# ispH, 4-hydroxy-3-methylbut-2-enyl diphosphate reductase in Yersinia pestis [P58680]

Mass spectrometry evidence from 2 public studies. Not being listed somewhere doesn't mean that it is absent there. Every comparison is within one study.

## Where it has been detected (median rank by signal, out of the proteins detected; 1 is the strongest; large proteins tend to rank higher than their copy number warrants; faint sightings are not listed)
cultured cells; no. 1100 of 1600 (1 study)

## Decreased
hdfR deletion vs wild type, grown at 21 °C — Yersinia pestis KIM10+ grown in LB broth at 21 °C to mid-exponential phase — 1.6× (n=5)
hdfR deletion vs wild type, grown at 37 °C — Yersinia pestis KIM10+ grown in LB broth at 37 °C to mid-exponential phase — 1.8× (n=5)